**Caenorhabditis elegans lpr-5, LiPocalin-Related protein**

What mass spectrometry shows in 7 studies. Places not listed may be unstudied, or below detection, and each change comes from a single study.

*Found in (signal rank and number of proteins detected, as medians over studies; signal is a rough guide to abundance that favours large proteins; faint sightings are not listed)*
- larva | no. 1400 of 3300 (1 study)
- embryo | no. 1200 of 1900 (1 study)
- whole organism | no. 2300 of 5300 (1 study)
- young adult | no. 2600 of 5400 (1 study)

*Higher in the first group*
- whole daf-2(e1370) mutant Caenorhabditis elegans larvae | L3 larvae (exiting dauer) vs dauer larvae | quantified only in L3 larva (n=3)
- whole Caenorhabditis elegans worms | ufd-3 mutant vs wild type | 2.3× (n=3)
- whole wild-type Caenorhabditis elegans worms grown on E. coli | metformin (100 mM) vs untreated, in wild-type worms | 1.8× (n=3)

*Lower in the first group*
- whole L1 larvae of Caenorhabditis elegans (wild type N2) | UV-B (60 mJ/cm2, 6 h) vs mock treatment | 23× (n=5)
- whole L1 larvae of Caenorhabditis elegans lin-52(n771) mutants | UV-B (60 mJ/cm2, 6 h) vs mock treatment | 12× (n=5)
- 1-day-old adult Caenorhabditis elegans wild-type worms | cisplatin (300 ug/ml, 6 h) vs untreated | 4.7× (n=4)
- 1-day-old adult Caenorhabditis elegans sek-1 mutant worms | cisplatin (300 ug/ml, 6 h) vs untreated, in sek-1 mutants | 2.7× (n=4)